## Macaca fascicularis SORBS1 Sorbin and SH3 domain containing 1

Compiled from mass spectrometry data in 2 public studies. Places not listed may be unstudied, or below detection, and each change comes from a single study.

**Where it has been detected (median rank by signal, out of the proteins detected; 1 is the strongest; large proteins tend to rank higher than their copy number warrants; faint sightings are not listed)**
cerebral cortex: rank 1100 of 5300 (1 study)
spinal cord: rank 1200 of 5200 (1 study)

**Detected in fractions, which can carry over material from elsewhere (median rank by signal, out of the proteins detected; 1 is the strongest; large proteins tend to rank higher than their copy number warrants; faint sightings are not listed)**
cerebral cortex, synaptosomes: rank 660 of 7900 (1 study)